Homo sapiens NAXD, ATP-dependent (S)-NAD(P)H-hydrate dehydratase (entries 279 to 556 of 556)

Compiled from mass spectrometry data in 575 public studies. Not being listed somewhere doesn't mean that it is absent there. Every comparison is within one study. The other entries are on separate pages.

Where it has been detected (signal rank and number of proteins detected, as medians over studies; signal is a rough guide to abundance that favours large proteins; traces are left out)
MCF7 and T47D cells; rank 3600 of 7400 (1 study)
iPSC-derived myoblasts; rank 3200 of 5700 (1 study)
diffuse intrinsic pontine glioma cells; rank 2600 of 3800 (1 study)
KM12 cells; rank 2800 of 4300 (1 study)
cancer cell lines; rank 3600 of 7300 (1 study)
bone marrow stromal stem cells; rank 2600 of 3700 (1 study)
gingival fibroblasts (Homo sapiens with Human alphaherpesvirus 1); rank 3100 of 5200 (1 study)
iPSC-derived microglia; rank 3500 of 6700 (2 studies, 3100 to 3800)
hESC-derived organoids; rank 3600 of 7200 (1 study)
placenta barrier model; rank 3600 of 7000 (1 study)
head and neck squamous cell carcinoma tumor; rank 4100 of 9200 (1 study)
skull; rank 3100 of 5100 (1 study)
monocyte-derived macrophages; rank 3300 of 5800 (3 studies, 1500 to 4000)
metastatic pancreatic ductal adenocarcinoma tumor; rank 3600 of 7000 (1 study)
MD55A3 cells; rank 3800 of 7700 (1 study)
cardiac fibroblasts; rank 2700 of 3900 (1 study)
intestinal epithelial cell monolayers; rank 3200 of 5500 (1 study)
HaCaT cells (Homo sapiens with Human alphaherpesvirus 1); rank 3600 of 6600 (1 study)
leukemic stem/progenitor cells; rank 3900 of 7800 (1 study)
BT-20 cells; rank 3400 of 6000 (2 studies, 2600 to 4300)
SK-OV-3 cells; rank 3100 of 4800 (1 study)
MOLM-13 cells; rank 3400 of 5800 (3 studies, 2400 to 4500)
Caco-2 cells; rank 3500 of 6000 (2 studies, 2300 to 4600)
neural progenitor cells; rank 3400 of 5700 (1 study)
BE(2)-C cells; rank 3900 of 7400 (1 study)
HaCaT cells; rank 3900 of 7500 (4 studies, 2600 to 4400)
RKO cells; rank 3700 of 6600 (2 studies, 2600 to 4700)
AMO-1 cells; rank 3300 of 5300 (1 study)
mesenchymal stem cells; rank 3800 of 6900 (2 studies, 3400 to 4200)
SaOS-2 cells; rank 3800 of 7000 (1 study)
MM.1S cells; rank 3700 of 6400 (4 studies, 1200 to 4600)
ARPE-19 cells; rank 4200 of 8300 (1 study)
PC-3 cells; rank 4000 of 7500 (3 studies, 3200 to 5100)
umbilical vein endothelial cells; rank 3600 of 5900 (2 studies, 2700 to 4400)
HepG2 cells; rank 4100 of 8000 (10 studies, middle half 3100 to 4800)
MCF-7 cells; rank 4000 of 7400 (11 studies, middle half 3400 to 4600)
HCT116 cells; rank 4000 of 7400 (9 studies, middle half 3500 to 4700)
liver endothelial cells; rank 4300 of 8400 (1 study)
OECM-1 cells; rank 3800 of 6700 (1 study)
kidney tubular epithelial cells; rank 4500 of 9200 (1 study)
SU.86.86 cells; rank 4100 of 7900 (1 study)
vertebra; rank 3500 of 5700 (1 study)
ML-2 cells; rank 3600 of 5800 (1 study)
aortic smooth muscle cells; rank 3400 of 5300 (1 study)
THP-1 cells; rank 3700 of 6100 (7 studies, 2300 to 4300)
brain organoids (Homo sapiens with Oropouche virus); rank 3400 of 5200 (1 study)
NCI-H660 cells; rank 4600 of 9500 (1 study)
COR-L24 cells; rank 4400 of 8500 (1 study)
HUVEC; rank 4500 of 8900 (2 studies, 4300 to 4700)
SNU-C5 cells (Homo sapiens with Escherichia coli); rank 4600 of 9100 (1 study)
LX-2 cells; rank 4100 of 7300 (2 studies, 3400 to 4800)
SNU-C5 cells; rank 4300 of 8000 (1 study)
HFFF-TERT fibroblasts; rank 4000 of 6900 (2 studies)
DLD-1 cells; rank 4300 of 7800 (4 studies, 3200 to 5100)
iPSC-derived macrophages; rank 4100 of 7200 (2 studies, 3100 to 5100)
HFFF-TERT fibroblasts (Homo sapiens with Human betaherpesvirus 5); rank 4100 of 7000 (2 studies, 3800 to 4300)
EBC-1 cells; rank 4100 of 7100 (1 study)
HEK293 cells; rank 4500 of 8600 (6 studies, 3500 to 5900)
MV4-11 cells; rank 4100 of 7000 (4 studies, 2700 to 4300)
low-grade serous ovarian carcinoma cell lines; rank 3600 of 5500 (1 study)
bone marrow plasma cells; rank 3800 of 5900 (1 study)
vertebra bone marrow; rank 3600 of 5400 (1 study)
pelvis; rank 3600 of 5400 (1 study)
MRC-5 cells; rank 3800 of 5900 (1 study)
iPSC-derived cardiac cells; rank 4100 of 6800 (1 study)
HL-60 cells; rank 3800 of 5900 (1 study)
HFFF-TERT fibroblasts (Homo sapiens with Vaccinia virus); rank 4100 of 6900 (2 studies, 4100 to 4200)
BT-549 cells; rank 4200 of 7000 (1 study)
Huh7 cells; rank 5000 of 9800 (3 studies, 3700 to 5800)
GAMG cells; rank 4200 of 7000 (2 studies, 4100 to 4300)
K562 cells; rank 4300 of 7200 (4 studies, 2300 to 5400)
LNCaP AI cells; rank 4200 of 6700 (1 study)
Calu-3 cells (Homo sapiens with Severe acute respiratory syndrome coronavirus 2); rank 4400 of 7400 (1 study)
THP-1 macrophages (Homo sapiens with Vaccinia virus); rank 4300 of 7200 (1 study)
HMy2.C1R cells; rank 4500 of 7700 (1 study)
MRC-5 cells (Homo sapiens with Simian adenovirus Y25 with Severe acute respiratory syndrome coronavirus 2); rank 3900 of 5900 (1 study)
MEL202 R625G-DEG cells; rank 4600 of 7900 (1 study)
iPSC-derived cardiomyocytes; rank 4200 of 6500 (3 studies, 2500 to 5100)
MCF10A cells; rank 4700 of 8400 (2 studies, 4600 to 4800)
blood outgrowth endothelial cells; rank 4700 of 8300 (1 study)
cardiac endothelial cells; rank 4700 of 8400 (1 study)
GP2d cells; rank 4100 of 6200 (1 study)
PLB-985 cells; rank 4000 of 5900 (1 study)
IMR-90 cells; rank 4500 of 7500 (1 study)
HT-1080 cells; rank 4400 of 6900 (2 studies, 3100 to 5600)
SUM159PT cells; rank 3900 of 5600 (1 study)
SK-MEL-28 cells; rank 5400 of 11000 (1 study)
cholangiocytes; rank 4500 of 7500 (1 study)
hepatic stellate cells; rank 4200 of 6400 (1 study)
embryonic stem cells; rank 4700 of 8100 (2 studies, 3400 to 6000)
EOL-1 cells; rank 4000 of 5900 (1 study)
lung endothelial cells; rank 4900 of 8500 (1 study)
NCI-H929 cells; rank 4900 of 8500 (1 study)
gastric cancer cell lines; rank 4600 of 7500 (1 study)
A-498 cells; rank 4600 of 7400 (1 study)
SNU-423 cells; rank 4400 of 6600 (1 study)
A549 cells; rank 4800 of 8100 (4 studies, 4100 to 6400)
kidney endothelial cells; rank 5000 of 8500 (1 study)
HFFF2 cells; rank 4400 of 6700 (1 study)
MDA-MB-231 cells; rank 4900 of 8200 (4 studies, 1600 to 5500)
colorectal cancer organoids; rank 4300 of 6300 (2 studies, 4200 to 4500)
SKOV3-IP1 cells; rank 4400 of 6300 (1 study)
1BR3-hTERT cells; rank 4700 of 7400 (1 study)
SH-SY5Y cells; rank 4800 of 7500 (9 studies, middle half 4300 to 4800)
neural stem cells; rank 5100 of 8400 (2 studies, 4500 to 5600)
aortic endothelial cells; rank 5200 of 8600 (1 study)
HFFF2 cells (Homo sapiens with Human betaherpesvirus 5); rank 4600 of 6800 (1 study)
lymphoma cell lines; rank 5400 of 9100 (1 study)
glioblastoma cells; rank 4800 of 7200 (3 studies, 840 to 5100)
brain endothelial cells; rank 5200 of 8500 (1 study)
embryoid bodies; rank 4900 of 7200 (1 study)
LM2 cells; rank 4800 of 7100 (1 study)
osteoblasts; rank 4800 of 7100 (1 study)
hTERT RPE-1 cells; rank 4900 of 7100 (1 study)
HEK293T cells; rank 5600 of 9100 (2 studies, 5500 to 5700)
SEM cells; rank 5300 of 8100 (1 study)
urothelial cells; rank 5100 of 7500 (1 study)
urothelial cells (Homo sapiens with BK polyomavirus); rank 5100 of 7500 (1 study)
U2OS cells; rank 5200 of 7600 (5 studies, 4100 to 5900)
JJN-3 cells; rank 5400 of 8400 (1 study)
fibroblasts (Homo sapiens with Murine respirovirus); rank 5100 of 7300 (1 study)
MEG-01 cells; rank 5200 of 7400 (1 study)
induced pluripotent stem cells; rank 5600 of 8000 (6 studies, 4100 to 6000)
foreskin fibroblasts; rank 6000 of 9000 (1 study)
1321N1 cells; rank 7300 of 11000 (1 study)

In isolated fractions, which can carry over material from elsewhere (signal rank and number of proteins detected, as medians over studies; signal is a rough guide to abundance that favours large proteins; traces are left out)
hippocampus, lysis buffer extract; rank 260 of 4300 (1 study)
retina, lysis buffer extract; rank 400 of 4400 (1 study)
Brodmann area 39 cortex, sarkosyl-insoluble fraction; rank 220 of 1200 (1 study)
BxPC-3 cells, culture medium; rank 350 of 2600 (1 study)
hippocampus, RIPA buffer extract; rank 580 of 4200 (1 study)
angular gyrus, sarkosyl-insoluble fraction; rank 940 of 7500 (1 study)
spinal cord, synaptoneurosomes; rank 870 of 5500 (1 study)
angular gyrus, Sarkosyl-soluble fraction; rank 760 of 4000 (1 study)
white matter, extracellular vesicles; rank 740 of 3500 (1 study)
retinal pigment epithelium, mitochondria-enriched fraction; rank 1100 of 4100 (1 study)
retina, RIPA buffer extract; rank 1300 of 4600 (1 study)
SW480 cells, culture medium; rank 1400 of 5100 (1 study)

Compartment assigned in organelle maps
mitochondrion; MRC-5 cells, fibroblasts
cytosol (UniProt gives mitochondrion); SGBS adipocytes, iPSC-CMs

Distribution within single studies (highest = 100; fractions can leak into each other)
SK-BR-3 cells 100, HCC1937 cells 69, HCC1569 cells 68, HCC1187 cells 54, down to LCC2 cells 44
HCC1419 cells 100, T47D cells 64, HCC1143 cells 55, MDA-MB-157 cells 53, down to SUM149PT cells 26
HCC1937 cells 100, MDA-MB-468 cells 96, SUM185PE cells 75, BT-549 cells 64, down to HCC2157 cells 47
hepatocytes 100, Kupffer cells 33, hepatic stellate cells 20, liver sinusoidal endothelial cells 2
Mono-Mac-6 cells 100, MM6 cells 84, MM1 cells 73, PL-21 cells 72, down to SET-2 cells 9
A375 cells 100, SK-MEL-3 cells 65, G-361 cells 35, RPMI-7951 cells 30, down to SH-4 cells 27
COG-LL-402h cells 100, TALL-104 cells 73, MOLT-14 cells 72, CCRF-SB cells 72, down to SUP-B15 cells 11
TT cells 100, COR-L24 cells 59, SU.86.86 cells 58
Jurkat cells 100, SK-N-AS cells 97, CAL-33 cells 89, HEK293T cells 43
Hep3B cells 100, SNU-387 cells 68, SNU-182 cells 67, HuH-6 cells 37, down to HLE cells 7
LPS141 cells 100, Jurkat cells 34, A431 cells 34, MCF7 cells 28, down to NCI-H2030 cells 8
SW1990 cells 100, HPAC cells 25, AsPC-1 cells 16, MIA PaCa-2 cells 12, down to PANC-1 cells 2
LNCaP cells 100, Jurkat cells 55, HepG2 cells 50, RKO cells 15, down to HEK293 cells 2
Hep3B cells 100, SNU-387 cells 67, SNU-182 cells 66, Huh-6 cells 37, down to HLE cells 7
NOMO-1 cells 100, MOLM-16 cells 53, K562 cells 46
fractions of MDA-MB-231 cells: large extracellular vesicles 100, motile vesicles 50, small extracellular vesicles 24, blebbisomes 19

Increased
6 Gy irradiation (48 h) vs untreated, in PBRM1 knockout cells — human 1BR3-hTERT immortalized fibroblasts — 1.3-fold (n=2)
bleomycin (60 ug/mL, 72 h) vs DMSO control — human A549 lung adenocarcinoma cells — 1.9-fold (n=5)
osteogenic induction for 14 days vs growth medium (day 0), mock control cells — human ASC/TERT1 adipose-derived mesenchymal stem cells carrying an empty vector — 1.6-fold (n=3)
day 120 vs day 0 of differentiation — human cerebral organoids derived from stem cells — 1.6-fold (n=4)
cortical organoids (IDMA medium) vs undifferentiated iPSCs — 10-week cortical organoids differentiated from human induced pluripotent stem cells vs human induced pluripotent stem cells (UCLiOO017-A-1 line) — 8.9-fold (n=3)
cortical organoids (BrainPhys medium) vs undifferentiated iPSCs — 10-week cortical organoids differentiated from human induced pluripotent stem cells vs human induced pluripotent stem cells (UCLiOO017-A-1 line) — 8.7-fold (n=3)
14 days of differentiation (PBS) vs undifferentiated — human neural stem cells differentiated in culture for 14 days vs human neural stem cells in culture — 2-fold (n=3)
30 days of differentiation vs undifferentiated stem cells — human neocortex-derived neuroepithelial stem cell cultures — 3.9-fold (n=3)
60 days of differentiation vs undifferentiated stem cells — human neocortex-derived neuroepithelial stem cell cultures — 5.3-fold (n=3)
90 days of differentiation vs undifferentiated stem cells — human neocortex-derived neuroepithelial stem cell cultures — 7.1-fold (n=3)
120 days of differentiation vs undifferentiated stem cells — human neocortex-derived neuroepithelial stem cell cultures — 7-fold (n=2)
embryoid bodies vs iPSCs — embryoid bodies differentiated from human hi12 iPSCs vs human hi12 induced pluripotent stem cells — 1.5-fold (n=3)
embryoid body differentiation vs undifferentiated stem cells — embryoid bodies differentiated from human HS980 embryonic stem cells vs human HS980 embryonic stem cells — 1.4-fold (n=3)
Barrett's esophagus vs normal esophagus — esophageal biopsies from humans — 3.1-fold (n=5)
gefitinib-resistant HCC827/GR vs parental HCC827 — human HCC827 lung adenocarcinoma cells — 1.8-fold (n=3)
auxin-induced UPF1 depletion (12 h) vs DMSO — human HCT116 cells with auxin-inducible degron-tagged UPF1 — 1.7-fold (n=3)
auxin-induced UPF1 depletion (15 h) vs DMSO — human HCT116 cells with auxin-inducible degron-tagged UPF1 — 2.3-fold (n=5)
auxin-induced UPF1 depletion (18 h) vs DMSO — human HCT116 cells with auxin-inducible degron-tagged UPF1 — 2.2-fold (n=5)
auxin-induced UPF1 depletion (24 h) vs DMSO — human HCT116 cells with auxin-inducible degron-tagged UPF1 — 2.5-fold (n=4)
Torin2 (24 h) vs DMSO — human HMC3 microglial cells — 1.8-fold (n=3)
PHD2 and GSTP1 double knockout vs control — human HT29 colorectal cancer cells — 2-fold (n=3)
10 µM DUBTAC A1 (48 h) vs DMSO — human Huh7 cells — 1.5-fold (n=3)
Inflachromene (5 days) vs untreated — proliferative early-passage human IMR90 lung fibroblasts — 1.6-fold (n=3)
serum starvation (0.01% FBS, 1 day) vs complete medium — proliferative early-passage human IMR90 lung fibroblasts — 1.8-fold (n=3)
induced hepatocytes vs iPSCs, both control — induced hepatocytes differentiated from human iPSCs in culture vs human induced pluripotent stem cells — 4.9-fold (n=5)
Ngn2-induced neurons (18 days) vs hiPSCs — human hiPSC-derived Ngn2-induced neurons vs human hiPSCs — 20-fold (n=2)
day 1 vs day 0 of neuronal differentiation — H9 human embryonic stem cells differentiating into induced neurons by NGN2 induction — 1.3-fold (n=2)
day 2 vs day 0 of neuronal differentiation — H9 human embryonic stem cells differentiating into induced neurons by NGN2 induction — 2-fold (n=2)
day 4 vs day 0 of neuronal differentiation — H9 human embryonic stem cells differentiating into induced neurons by NGN2 induction — 2.7-fold (n=2)
day 6 vs day 0 of neuronal differentiation — H9 human embryonic stem cells differentiating into induced neurons by NGN2 induction — 2.9-fold (n=2); this study has 3 more such comparisons
9 days of differentiation vs undifferentiated iPSCs — human iPSC-derived NGN2-induced glial-free excitatory neurons (igNeurons) differentiated from iPSCs — 7.4-fold (n=3)
day 15 vs day 9 of differentiation — human iPSC-derived NGN2-induced glial-free excitatory neurons (igNeurons) differentiated from iPSCs — 1.6-fold (n=3)
day 40 neurons vs undifferentiated iPSCs — human iPSC-derived NGN2-induced glial-free excitatory neurons (igNeurons) differentiated from iPSCs — 15-fold (n=3)
day 7 of neuronal induction vs undifferentiated iPSCs — human iPSC-derived cells carrying doxycycline-inducible NGN2, cultured feeder-free — 8-fold (n=3)
day 14 of neuronal induction vs undifferentiated iPSCs — human iPSC-derived cells carrying doxycycline-inducible NGN2, cultured feeder-free — 11-fold (n=3)
day 60 vs day 5 of maturation, wild type — human iPSC-derived cardiomyocytes — 11-fold (n=3)
day 17 of differentiation vs day 0 — human induced pluripotent stem cells differentiated into keratinocytes in culture — 3.5-fold (n=5)
day 3 of neuronal differentiation vs undifferentiated iPSCs — human KOLF2.1J iPSCs differentiated into neurons in culture — 1.8-fold (n=5)
day 7 of neuronal differentiation vs undifferentiated iPSCs — human KOLF2.1J iPSCs differentiated into neurons in culture — 2.9-fold (n=5)
day 10 of neuronal differentiation vs undifferentiated iPSCs — human KOLF2.1J iPSCs differentiated into neurons in culture — 6.1-fold (n=5)
day 14 of neuronal differentiation vs undifferentiated iPSCs — human KOLF2.1J iPSCs differentiated into neurons in culture — 7.9-fold (n=5); this study has 2 more such comparisons
day 9 of differentiation vs day 0 iPSCs — human Ff-I01 iPSCs differentiated into hepatocyte-like cells in 2D culture — 1.4-fold (n=3)
day 11 of differentiation vs day 0 iPSCs — human Ff-I01 iPSCs differentiated into hepatocyte-like cells in 2D culture — 1.5-fold (n=3)
day 13 of differentiation vs day 0 iPSCs — human Ff-I01 iPSCs differentiated into hepatocyte-like cells in 2D culture — 1.9-fold (n=3)
day 17 of differentiation vs day 0 iPSCs — human Ff-I01 iPSCs differentiated into hepatocyte-like cells in 2D culture — 5.1-fold (n=2)
day 21 of differentiation vs day 0 iPSCs — human Ff-I01 iPSCs differentiated into hepatocyte-like cells in 2D culture — 4.9-fold (n=3)
chronic BRAF-inhibitor resistant vs parental, both DMSO-treated — human K029A melanoma cells — 1.6-fold (n=3)
differentiation day 2 (48 h) vs proliferating myoblasts (day -1) — immortalized human KM155C25 skeletal muscle satellite cells — 1.4-fold (n=3)
differentiation day 3 (72 h) vs proliferating myoblasts (day -1) — immortalized human KM155C25 skeletal muscle satellite cells — 1.5-fold (n=3)
differentiation day 4 (96 h) vs proliferating myoblasts (day -1) — immortalized human KM155C25 skeletal muscle satellite cells — 1.5-fold (n=3)
LNCaP prostate cancer cells vs benign RWPE-1 cells, both in MEM — human LNCaP prostate cancer cells vs human RWPE-1 benign prostate epithelial cells — 1.5-fold (n=3)
day 15 of differentiation vs day 0, wild type — human LUHMES cells differentiated towards neurons in culture — 12-fold (n=3)
long-term estrogen-deprived (LTED) vs parental, both serum-starved and unstimulated — human MCF7 breast cancer cells — 2.3-fold (n=3)
tamoxifen-resistant (TAMR) vs parental, both serum-starved and unstimulated — human MCF7 breast cancer cells — 1.8-fold (n=3)
long-term estrogen-deprived (LTED) cells in their own estrogen-free medium vs parental cells in normal medium — human MCF7 breast cancer cells — 2.6-fold (n=3)
long-term estrogen deprivation vs parental regular medium — human MCF7 breast cancer cells — 3.1-fold (n=3)
palbociclib (7 days) vs DMSO, in serum-containing medium — human MDA-MB-231 breast cancer cells — 1.3-fold (n=2)
palbociclib (7 days) vs DMSO, serum-free medium for the last 24 h — human MDA-MB-231 breast cancer cells — 1.5-fold (n=3)
formalin-fixed paraffin-embedded vs fresh frozen preservation — WHO grade I meningioma tumour tissue from patients — 1.6-fold (n=8)
IGF1 supplementation vs none, day 3 of differentiation — primary human myotubes differentiated in culture from skeletal muscle myoblasts in serum-free medium — 1.5-fold (n=4)
RMC-7977 (168 h) vs DMSO — human PANC-1 pancreatic cancer cells — 2.4-fold (n=3)
500 nM brequinar (7 days) vs DMSO — human PaTu-8902 pancreatic cancer cells — 1.5-fold (n=3)
5 uM brequinar (7 days) vs DMSO — human PaTu-8902 pancreatic cancer cells — 1.6-fold (n=3)
long-term zinc treatment vs untreated — human PC-3 prostate cancer cells — 2.1-fold (n=3)
day 3 vs day 0 of neuronal induction, 2D culture — human ReNcell neural stem cells differentiated into neurons — 1.9-fold (n=2)
day 8 vs day 0 of neuronal induction, 2D culture — human ReNcell neural stem cells differentiated into neurons — 3.4-fold (n=2)
day 18 vs day 0 of neuronal induction, 2D culture — human ReNcell neural stem cells differentiated into neurons — 4.7-fold (n=2)
day 3 vs day 0 of neuronal induction, 3D culture — human ReNcell neural stem cells differentiated into neurons — 1.8-fold (n=2); this study has 2 more such comparisons
retinoic acid (7 days) vs vehicle — human SH-SY5Y neuroblastoma cells — quantified only in RA 7 d (n=3)
differentiated vs undifferentiated, wild type — human SH-SY5Y neuroblastoma cells — 2.1-fold (n=3)
retinoic acid in 10% FBS for 6 days vs undifferentiated — human SH-SY5Y neuroblastoma cells — 1.7-fold (n=3)
retinoic acid in 3% FBS for 6 days vs undifferentiated — human SH-SY5Y neuroblastoma cells — 1.6-fold (n=3)
retinoic acid then retinoic acid plus TPA in 3% FBS for 6 days vs undifferentiated — human SH-SY5Y neuroblastoma cells — 2-fold (n=3)
differentiation for 10 days vs undifferentiated, wild type — human SH-SY5Y neuroblastoma cells — 3.9-fold (n=3)
DOT1L inhibitor plus EZH2 inhibitor vs DMSO — human SU-DHL-6 diffuse large B cell lymphoma cells — 1.5-fold (n=4)
MZ1-resistant vs parental — human SUM159 breast cancer cells — 2.6-fold (n=4)
hypoxia vs normoxia, both at pH 7.4 — human SW1222 colorectal cancer cells — 1.8-fold (n=3)
SW620 vs SW480 cells — human SW620 colorectal adenocarcinoma cells vs human SW480 colorectal adenocarcinoma cells — 1.7-fold (n=3)
early-onset Alzheimer's disease vs age-matched cognitively unimpaired younger controls — post-mortem middle temporal lobe grey matter from human donors — 1.5-fold (n=11)
PMA-differentiated M0 macrophages vs undifferentiated THP-1 monocytes — PMA-differentiated human THP-1 macrophages vs human THP-1 cells — 2.5-fold (n=3)
temozolomide for 6 days vs untreated — human U251 glioblastoma cells under continuous temozolomide treatment — 1.6-fold (n=5)

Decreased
EBV infection (2 days) vs uninfected — primary B cells isolated from human peripheral blood and cultured — 1.8-fold (n=3)
EBV infection (4 days) vs uninfected — primary B cells isolated from human peripheral blood and cultured — 2.6-fold (n=3)
EBV infection (7 days) vs uninfected — primary B cells isolated from human peripheral blood and cultured — 2.4-fold (n=3)
EBV infection (14 days) vs uninfected — primary B cells isolated from human peripheral blood and cultured — 1.8-fold (n=3)
EBV infection (28 days) vs uninfected — primary B cells isolated from human peripheral blood and cultured — 1.7-fold (n=3)
development group (neonates and infants) vs children and adults — brain microvessels isolated from post-mortem human cortex — 3.4-fold (n=10)
3D bioreactor vs 2D plate culture, exomeres — conditioned medium of human DiFi colorectal cancer cells — quantified only in Exomere 2D (n=3)
toxic epidermal necrolysis vs healthy skin — pan-cytokeratin-positive keratinocytes laser-microdissected from FFPE skin biopsies of people — 1.5-fold (n=5)
neoplastic parenchyma vs histologically healthy acinar parenchyma — microdissected parenchymal regions of pancreas from pancreatic ductal adenocarcinoma patients — 1.8-fold (n=9)
indisulam (24 h) vs DMSO — human HCT116 cells — 1.8-fold (n=6)
E326K GCase overexpression vs empty vector — human Flp-In T-REx HEK293 cells inducibly expressing V5-FLAG-tagged GCase or empty vector — 1.6-fold (n=2)
L444P GCase overexpression vs empty vector — human Flp-In T-REx HEK293 cells inducibly expressing V5-FLAG-tagged GCase or empty vector — 1.6-fold (n=2)
simvastatin (25 µM, 48 h) vs vehicle control — human HepG2 cells — quantified only in control (n=3, technical repeats)
iPSC 201B7 vs parental dermal fibroblasts — human induced pluripotent stem cells 201B7 vs human dermal fibroblasts HDF1388 in culture — 1.9-fold (n=3)
lesional psoriasis skin vs healthy control skin — laser-microdissected inner epidermis (excluding stratum corneum) of human skin biopsies — 1.9-fold (n=8)
Crohn's disease vs healthy control — intestinal biopsies (ileum or colon) from newly diagnosed, treatment-naive patients and healthy controls — 1.7-fold (n=67)
hepatocellular carcinoma tumor vs adjacent non-tumor tissue — liver tissue from patients with hepatocellular carcinoma — 2.9-fold (n=124)
hepatocellular carcinoma tumor vs matched adjacent non-tumor tissue — liver tissue of hepatocellular carcinoma patients — 2.5-fold (n=8)
lymphocyte-rich hepatocellular carcinoma vs adjacent normal tissue — formalin-fixed paraffin-embedded liver tissue from patients with hepatocellular carcinoma — 2.5-fold (n=13)
pancreatoblastoma vs normal — formalin-fixed paraffin-embedded pancreas tissue from people — 1.6-fold (n=9)
pancreatic ductal adenocarcinoma vs normal — formalin-fixed paraffin-embedded pancreas tissue from people — 3-fold (n=9)
signet ring carcinoma cells vs non-cancerous epithelial cells — laser-microdissected cells from formalin-fixed prostate tissue of a patient with signet ring cell carcinoma — 1.9-fold (n=3)
JNJ-64619178 plus indisulam (96 h) vs DMSO — human PSN1 pancreatic cancer cells — 2.2-fold (n=8)
48 h after enzymatic dissociation vs undissociated monolayer — human induced pluripotent stem cell-derived retinal pigment epithelium monolayers — 1.6-fold (n=3)
enlarged cells vs contact-inhibited cells, both in palbociclib for 6 days — human RPE1 cells arrested in G1 with palbociclib — 1.3-fold (n=3)

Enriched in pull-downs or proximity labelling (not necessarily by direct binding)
nanoparticle set A enrichment vs no nanoparticles — human cerebrospinal fluid peptides in the flow-through of mixed-mode anion exchange glycopeptide enrichment — quantified only in Nanoparticle A (n=2)
His-VHHp62 pull-down vs beads without VHHp62 — anti-His magnetic bead pull-downs from lysates of human Huh7 cells — quantified only in WT VHHp62 (n=3)

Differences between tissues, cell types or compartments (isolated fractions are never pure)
density fraction 4 (endo-lysosomal-enriched EVs) vs fraction 1 (plasma membrane-enriched EVs) — extracellular vesicles isolated by density gradient from postmortem brain tissue of individuals with Alzheimer's disease — 2.3-fold lower (n=8)
isolated cerebral vessels vs bulk cortical tissue — cortical brain tissue of healthy adult humans — 2.8-fold lower (n=4)
exomeres vs extracellular vesicle pellet, 3D culture — conditioned medium of human DiFi colorectal cancer cells — quantified only in EV pellet 3D (n=3)
supermeres vs extracellular vesicle pellet, 3D culture — conditioned medium of human DiFi colorectal cancer cells — quantified only in EV pellet 3D (n=3)
hepatic stellate cells vs hepatocytes — Homo sapiens — 4.8-fold lower (n=3)
CD44-negative GLAST-negative oligodendrocyte-like cells vs CD44-positive GLAST-positive astrocyte-like cells — sorted cells of the IDH1-mutant astrocytoma-derived line LGG275 after growth factor withdrawal — 1.6-fold lower (n=3)
liver sinusoidal endothelial cells vs hepatocytes — Homo sapiens — 50-fold lower (n=3)
nucleus vs cytosol — human neural stem cells — 2.9-fold lower (n=4)
hSYN1::dTomato+ neurons vs SOX2::EGFP+ progenitors at day 40 — Homo sapiens — 1.9-fold higher (n=3)
hSYN1::dTomato+ neurons vs SOX2::EGFP+ progenitors at day 60 — Homo sapiens — 1.4-fold higher (n=3)
hSYN1::dTomato+ neurons vs SOX2::EGFP+ progenitors at day 90 — Homo sapiens — 1.3-fold higher (n=3)
hSYN1::dTomato+ neurons vs SOX2::EGFP+ progenitors at day 120 — Homo sapiens — 1.3-fold higher (n=3)
ductal organoids vs exocrine tissue — Homo sapiens — 3.2-fold lower (n=2)
PC3 vs 22RV1 cells, both vehicle controls in full medium — Homo sapiens — 3.1-fold lower (n=2)
fibroblast-like synoviocytes vs mesenchymal stromal cells — Homo sapiens — 2-fold higher (n=5)